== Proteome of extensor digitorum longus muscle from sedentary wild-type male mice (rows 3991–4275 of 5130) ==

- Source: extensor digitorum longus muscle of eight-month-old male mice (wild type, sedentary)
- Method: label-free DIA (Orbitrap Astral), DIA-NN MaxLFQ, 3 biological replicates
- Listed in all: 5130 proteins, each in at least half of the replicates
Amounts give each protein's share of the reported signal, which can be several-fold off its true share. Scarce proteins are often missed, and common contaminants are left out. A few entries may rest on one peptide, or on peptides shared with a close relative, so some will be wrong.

gene	protein	amount (ppm)
Smad2	Mothers against decapentaplegic homolog 2	5.3
Chlsn	Cholesin	5.3
Get1	Guided entry of tail-anchored proteins factor 1	5.3
Sugp2	SURP and G-patch domain-containing protein 2	5.3
Ppm1k	Protein phosphatase Mn(2+)-dependent 1K	5.3
Dmtn	Dematin	5.3
Clcn7	H(+)/Cl(-) exchange transporter 7	5.3
Cryzl1	Quinone oxidoreductase-like protein 1	5.3
Pgap1	GPI inositol-deacylase	5.3
Stim2	Stromal interaction molecule 2	5.3
Vps37c	Vacuolar protein sorting-associated protein 37C	5.2
Dnlz	DNL-type zinc finger protein	5.2
Gbp2	Guanylate-binding protein 2	5.2
Raver1	Ribonucleoprotein PTB-binding 1	5.2
Exoc1	Exocyst complex component 1	5.2
Slc9a6	Sodium/hydrogen exchanger 6	5.2
Sumf1	Formylglycine-generating enzyme	5.2
Bcas3	BCAS3 microtubule associated cell migration factor	5.2
Agrn	Agrin	5.2
Larp4b	La-related protein 4B	5.2
Tsc1	Hamartin	5.2
Arg1	Arginase-1	5.2
Fbxw5	F-box/WD repeat-containing protein 5	5.2
Psmb8	Proteasome subunit beta type-8	5.2
Plcd3	1-phosphatidylinositol 4,5-bisphosphate phosphodiesterase delta-3	5.2
Atp1b4	Protein ATP1B4	5.2
Csnk2a2	Casein kinase II subunit alpha'	5.2
Enah	Protein enabled homolog	5.2
Gucy1a1	Guanylate cyclase soluble subunit alpha-1	5.1
Aldh1a2	Retinal dehydrogenase 2	5.1
Erh	Enhancer of rudimentary homolog	5.1
Kptn	KICSTOR complex protein kaptin	5.1
Cobll1	Cordon-bleu protein-like 1	5.1
Ccar2	Cell cycle and apoptosis regulator protein 2	5.1
F11r	Junctional adhesion molecule A	5.1
Rbm17	Splicing factor 45	5.1
Vamp3	Vesicle-associated membrane protein 3	5.1
Rb1cc1	RB1-inducible coiled-coil protein 1	5.1
Syap1	Synapse-associated protein 1	5.1
Mrps17	Small ribosomal subunit protein uS17m	5.1
Wdr44	WD repeat-containing protein 44	5.1
Dohh	Deoxyhypusine hydroxylase	5.1
Txlna	Alpha-taxilin	5.1
Impact	Protein IMPACT	5.1
Dhx36	ATP-dependent DNA/RNA helicase DHX36	5.1
Rab28	Ras-related protein Rab-28	5.1
Commd9	COMM domain-containing protein 9	5.1
Srgap2	SLIT-ROBO Rho GTPase-activating protein 2	5.1
Ksr1	Kinase suppressor of Ras 1	5.1
Lrrn4cl	LRRN4 C-terminal-like protein	5.1
Trappc8	Trafficking protein particle complex 8	5.1
Dmxl1	DmX-like protein 1	5.1
Wdr18	WD repeat-containing protein 18	5.1
Zpr1	Zinc finger protein ZPR1	5.1
Pnpla2	Patatin-like phospholipase domain-containing protein 2	5.1
Nt5e	5'-nucleotidase	5.1
Rufy3	Protein RUFY3	5.1
Pnn	Pinin	5.1
Mrpl40	Large ribosomal subunit protein mL40	5
Nt5c3b	7-methylguanosine phosphate-specific 5'-nucleotidase	5
Foxred1	FAD-dependent oxidoreductase domain-containing protein 1	5
Fkbp14	Peptidyl-prolyl cis-trans isomerase FKBP14	5
Q9CWU4	UPF0690 protein C1orf52 homolog	5
Gnl2	Nucleolar GTP-binding protein 2	5
Bicd2	Protein bicaudal D homolog 2	5
Top2a/Top2b	DNA topoisomerase 2-alpha	5
Eif2d	Eukaryotic translation initiation factor 2D	5
Ext2	Exostosin-2	5
Gsdma	Gasdermin-A	5
Gbp7	Guanylate-binding protein 7	5
Ifitm3	Interferon-induced transmembrane protein 3	5
Ttc1	Tetratricopeptide repeat protein 1	5
Plekhf2	Pleckstrin homology domain-containing family F member 2	5
Acp2	Lysosomal acid phosphatase	5
Prpf6	Pre-mRNA-processing factor 6	5
Ifi47	GTP-binding protein	5
Tgtp2/Tgtp1	T-cell-specific guanine nucleotide triphosphate-binding protein 2	5
Fip1l1	Pre-mRNA 3'-end-processing factor FIP1	5
Mios	GATOR2 complex protein MIOS	5
Rapsn	43 kDa receptor-associated protein of the synapse	5
Dpp8	Dipeptidyl peptidase 8	5
Pld3	5'-3' exonuclease PLD3	5
Hmgb3	High mobility group protein B3	4.9
Necap2	Adaptin ear-binding coat-associated protein 2	4.9
Yrdc	Threonylcarbamoyl-AMP synthase	4.9
Gipc1	PDZ domain-containing protein GIPC1	4.9
Aox1	Aldehyde oxidase 1	4.9
Shc1	SHC-transforming protein 1	4.9
Q9CRC3	UPF0235 protein C15orf40 homolog	4.9
Ctnnbl1	Beta-catenin-like protein 1	4.9
Cyp51a1	Lanosterol 14-alpha demethylase	4.9
Aktip	AKT-interacting protein	4.9
Ky	Kyphoscoliosis peptidase	4.9
Gvin1	Interferon-induced very large GTPase 1	4.9
Gpatch8	G patch domain-containing protein 8	4.9
Trir	Telomerase RNA component interacting RNase	4.9
Csrp2	Cysteine and glycine-rich protein 2	4.9
Tra2a	Transformer-2 protein homolog alpha	4.9
Serac1	Protein SERAC1	4.9
Nolc1	Nucleolar and coiled-body phosphoprotein 1	4.9
Rabl3	Rab-like protein 3	4.9
Fam151b	Protein FAM151B	4.9
Cbx5	Chromobox protein homolog 5	4.9
Ceacam1	Cell adhesion molecule CEACAM1	4.9
Drp2	Dystrophin-related protein 2	4.9
Cdc73	Parafibromin	4.9
Adgrf5	Adhesion G protein-coupled receptor F5	4.8
Gbp3	Guanylate-binding protein 3	4.8
Caskin1	Caskin-1	4.8
Pik3ca	Phosphatidylinositol 4,5-bisphosphate 3-kinase catalytic subunit alpha isoform	4.8
Zbtb20	Zinc finger and BTB domain-containing protein 20	4.8
Nop2	28S rRNA (cytosine-C(5))-methyltransferase	4.8
Fam20b	Glycosaminoglycan xylosylkinase	4.8
Tnrc6b	Trinucleotide repeat-containing gene 6B protein	4.8
Plod3	Multifunctional procollagen lysine hydroxylase and glycosyltransferase LH3	4.8
TCAIM	T-cell activation inhibitor, mitochondrial	4.8
Vps52	Vacuolar protein sorting-associated protein 52 homolog	4.8
Asb10	Ankyrin repeat and SOCS box protein 10	4.8
Fhip2a	FHF complex subunit HOOK interacting protein 2A	4.8
Pkn1	Serine/threonine-protein kinase N1	4.8
Apom	Apolipoprotein M	4.8
Pla2g6	85/88 kDa calcium-independent phospholipase A2	4.8
Wasf2	Actin-binding protein WASF2	4.8
Cnot9	CCR4-NOT transcription complex subunit 9	4.8
Pus1	Pseudouridylate synthase 1 homolog	4.8
Dock1	Dedicator of cytokinesis protein 1	4.8
Ssu72	RNA polymerase II subunit A C-terminal domain phosphatase SSU72	4.8
Nsdhl	Sterol-4-alpha-carboxylate 3-dehydrogenase, decarboxylating	4.8
Itpkb	Kinase	4.8
Erbin	Erbin	4.8
Fermt3	Fermitin family homolog 3	4.8
Klc4	Kinesin light chain 4	4.8
Arhgef12	Rho guanine nucleotide exchange factor 12	4.8
Cmtr1	Cap-specific mRNA (nucleoside-2'-O-)-methyltransferase 1	4.7
Srpk2	SRSF protein kinase 2	4.7
Hjv	Hemojuvelin	4.7
Ndc1	Nucleoporin NDC1	4.7
Fry	Protein furry homolog	4.7
Mtfmt	Methionyl-tRNA formyltransferase, mitochondrial	4.7
Map2k7	Dual specificity mitogen-activated protein kinase kinase 7	4.7
Plpp1	Phospholipid phosphatase 1	4.7
Dock9	Dedicator of cytokinesis protein 9	4.7
Adamtsl5	ADAMTS-like 5	4.7
Lrrfip1	Leucine-rich repeat flightless-interacting protein 1	4.7
Ilkap	Integrin-linked kinase-associated serine/threonine phosphatase 2C	4.7
Hsd17b7	3-keto-steroid reductase/17-beta-hydroxysteroid dehydrogenase 7	4.7
Stx6	Syntaxin-6	4.7
Sirt4	NAD-dependent protein lipoamidase sirtuin-4, mitochondrial	4.7
Ddhd2	Triacylglycerol hydrolase DDHD2	4.7
Rhbdf2	Inactive rhomboid protein 2	4.7
Lgals9	Galectin-9	4.7
Sirpa	Tyrosine-protein phosphatase non-receptor type substrate 1	4.7
Cfdp1	Craniofacial development protein 1	4.7
Clptm1l	Lipid scramblase CLPTM1L	4.7
Mrpl42	Large ribosomal subunit protein mL42	4.7
Tstd3	Thiosulfate sulfurtransferase/rhodanese-like domain-containing protein 3	4.7
Itga4	Integrin alpha-4	4.7
Phgdh	D-3-phosphoglycerate dehydrogenase	4.6
Ddx23	RNA helicase	4.6
Orai1	Calcium release-activated calcium channel protein 1	4.6
Dcaf7	DDB1- and CUL4-associated factor 7	4.6
Bfar	Bifunctional apoptosis regulator	4.6
Pex5	Peroxisomal targeting signal 1 receptor	4.6
Nfasc	Neurofascin	4.6
Ranbp9	Ran-binding protein 9	4.6
Bak1	Bcl-2 homologous antagonist/killer	4.6
Epb41l3	Band 4.1-like protein 3	4.6
H2-Q8	H-2 class I histocompatibility antigen, Q8 alpha chain	4.6
Vps37a	Vacuolar protein sorting-associated protein 37A	4.6
Tbc1d9b	TBC1 domain family member 9B	4.6
Tbk1	Serine/threonine-protein kinase TBK1	4.6
Ppp1r3c	Protein phosphatase 1 regulatory subunit 3C	4.6
Dip2b	Disco-interacting protein 2 homolog B	4.6
Apbb1ip	Amyloid beta A4 precursor protein-binding family B member 1-interacting protein	4.6
Nucb2	Nucleobindin-2	4.6
Lsm2	U6 snRNA-associated Sm-like protein LSm2	4.6
Selenop	Selenoprotein P	4.6
Aldh3a1/Aldh3a2	Aldehyde dehydrogenase, dimeric NADP-preferring	4.6
Atp2b3	Calcium-transporting ATPase	4.6
Nemf	Ribosome quality control complex subunit NEMF	4.6
Mospd2	Motile sperm domain-containing protein 2	4.6
Sh3gl1	Endophilin-A2	4.6
Hspa13	Heat shock 70 kDa protein 13	4.6
Dnajc2	DnaJ homolog subfamily C member 2	4.5
Polr1a	DNA-directed RNA polymerase I subunit RPA1	4.5
Prorp	Mitochondrial ribonuclease P catalytic subunit	4.5
Sos1	Son of sevenless homolog 1	4.5
Borcs6	BLOC-1-related complex subunit 6	4.5
Rcor3	REST corepressor 3	4.5
Trabd	TraB domain-containing protein	4.5
Hdhd3	Haloacid dehalogenase-like hydrolase domain-containing protein 3	4.5
Cdc42bpb	Serine/threonine-protein kinase MRCK beta	4.5
Prpf4	U4/U6 small nuclear ribonucleoprotein Prp4	4.5
Snx17	Sorting nexin-17	4.5
Mrc2	C-type mannose receptor 2	4.5
Agap3	Arf-GAP with GTPase, ANK repeat and PH domain-containing protein 3	4.5
Vps41	Vacuolar protein sorting-associated protein 41 homolog	4.5
Gcc2	GRIP and coiled-coil domain-containing protein 2	4.5
Nanp	N-acylneuraminate-9-phosphatase	4.5
Pi16	Peptidase inhibitor 16	4.5
Nup35	Nucleoporin NUP35	4.5
Smarca5	SWI/SNF-related matrix-associated actin-dependent regulator of chromatin subfamily A member 5	4.5
Dvl1	Segment polarity protein dishevelled homolog DVL-1	4.5
Renbp	N-acylglucosamine 2-epimerase	4.5
Rpa3	Replication protein A 14 kDa subunit	4.5
Septin6	Septin-6	4.4
Nufip2	FMR1-interacting protein NUFIP2	4.4
Pvr	Poliovirus receptor	4.4
Sil1	Nucleotide exchange factor SIL1	4.4
Ciao1	Probable cytosolic iron-sulfur protein assembly protein CIAO1	4.4
Aifm2	Ferroptosis suppressor protein 1	4.4
Exosc9	Exosome complex component RRP45	4.4
Sf1	Splicing factor 1	4.4
Tsc22d4	TSC22 domain family protein 4	4.4
C1qc	Complement C1q subcomponent subunit C	4.4
Abca7	ATP-binding cassette sub-family A member 7	4.4
Cog5	Conserved oligomeric Golgi complex subunit 5	4.4
Rasa3	Ras GTPase-activating protein 3	4.4
Aak1	AP2-associated protein kinase 1	4.4
Papss2	Bifunctional 3'-phosphoadenosine 5'-phosphosulfate synthase 2	4.4
Nfib	Nuclear factor 1 B-type	4.3
P4ha2	Prolyl 4-hydroxylase subunit alpha-2	4.3
Akap9	A-kinase anchor protein 9	4.3
Ncbp2	Nuclear cap-binding protein subunit 2	4.3
Tpbgl	Trophoblast glycoprotein-like	4.3
Maea	E3 ubiquitin-protein transferase MAEA	4.3
Cherp	Calcium homeostasis endoplasmic reticulum protein	4.3
Sfxn1	Sideroflexin-1	4.3
C4bpa	C4b-binding protein	4.3
Agps	Alkyldihydroxyacetonephosphate synthase, peroxisomal	4.3
Kif13a	Kinesin-like protein KIF13A	4.3
Pik3r1	Phosphatidylinositol 3-kinase regulatory subunit alpha	4.3
Smug1	Single-strand selective monofunctional uracil DNA glycosylase	4.3
Smarce1	SWI/SNF-related matrix-associated actin-dependent regulator of chromatin subfamily E member 1	4.3
Tfb2m	Dimethyladenosine transferase 2, mitochondrial	4.3
P2ry2	P2Y purinoceptor 2	4.3
Hectd3	E3 ubiquitin-protein ligase HECTD3	4.3
Exosc6	Exosome complex component MTR3	4.3
Dnaaf10	Dynein axonemal assembly factor 10	4.3
Acbd3	Golgi resident protein GCP60	4.3
Rnf25	E3 ubiquitin-protein ligase RNF25	4.2
Smarca4/Smarca2	SWI/SNF-related matrix-associated actin-dependent regulator of chromatin subfamily A member 4	4.2
Seh1l	Nucleoporin SEH1	4.2
Fbn2	Fibrillin-2	4.2
Tmed3	Transmembrane emp24 domain-containing protein 3	4.2
Fbln2	Fibulin-2	4.2
Cstf3	Cleavage stimulation factor subunit 3	4.2
Ctu2	Cytoplasmic tRNA 2-thiolation protein 2	4.2
Nisch	Nischarin	4.2
Snx18	Sorting nexin-18	4.2
Nudt16l1	Tudor-interacting repair regulator protein	4.2
Vps13d	Vacuolar protein sorting 13D	4.2
Slc12a4	Solute carrier family 12 member 4	4.2
Ttc27	Tetratricopeptide repeat protein 27	4.2
Ythdf3	YTH domain-containing family protein 3	4.2
Ghdc	GH3 domain-containing protein	4.2
Nudt7	Peroxisomal coenzyme A diphosphatase NUDT7	4.2
Mbl1	Mannose-binding protein A	4.2
Fgfbp1	Fibroblast growth factor-binding protein 1	4.2
Ahsa2	Activator of 90 kDa heat shock protein ATPase homolog 2	4.2
Lipt1	Lipoyl amidotransferase LIPT1, mitochondrial	4.2
Nudt14	Uridine diphosphate glucose pyrophosphatase NUDT14	4.2
Cpsf3	Cleavage and polyadenylation specificity factor subunit 3	4.2
Ints3	Integrator complex subunit 3	4.2
Evc2	Limbin	4.2
Nrp1	Neuropilin-1	4.2
Sipa1	Signal-induced proliferation-associated protein 1	4.1
Jpt1	Jupiter microtubule associated homolog 1	4.1
Septin10	Septin-10	4.1
Gab1	GRB2-associated-binding protein 1	4.1
Trmt1l	tRNA (guanine(27)-N(2))-dimethyltransferase	4.1
Dusp22	Dual specificity protein phosphatase 22	4.1
Calb2	Calretinin	4.1
Abcb4	Phosphatidylcholine translocator ABCB4	4.1
Tssc4	U5 small nuclear ribonucleoprotein TSSC4	4.1
Trim32	E3 ubiquitin-protein ligase TRIM32	4.1
Gdpgp1	GDP-D-glucose phosphorylase 1	4.1
Pyroxd1	Pyridine nucleotide-disulfide oxidoreductase domain-containing protein 1	4.1
Ap4e1	AP-4 complex subunit epsilon-1	4.1
Asb11	Ankyrin repeat and SOCS box protein 11	4.1
Cog1	Conserved oligomeric Golgi complex subunit 1	4.1
Rcc1l	RCC1-like G exchanging factor-like protein	4.1
Ncbp1	Nuclear cap-binding protein subunit 1	4.1
Gpr180	Integral membrane protein GPR180	4.1
Ufsp1	Ufm1-specific protease 1	4.1